Title: catenin alpha-1 (XP_003124036.3) in Sus scrofa

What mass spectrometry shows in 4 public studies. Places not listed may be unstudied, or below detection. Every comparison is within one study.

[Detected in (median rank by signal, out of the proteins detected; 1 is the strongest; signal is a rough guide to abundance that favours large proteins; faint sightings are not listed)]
* heart; rank 270 of 1300 (2 studies, 220 to 310)
* maxillary alveolar bone; rank 300 of 430 (1 study)
* muscle satellite cells; rank 800 of 2700 (1 study)
* skeletal muscle (thigh); rank 1000 of 1700 (1 study)
* skeletal muscle (upper arm); rank 980 of 1600 (1 study)
* skeletal muscle; rank 1200 of 1800 (2 studies, 940 to 1400)

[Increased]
* DMD exon 52 deletion vs wild type, younger than 1 week [skeletal muscle of domestic pigs]: 1.7x (n=4)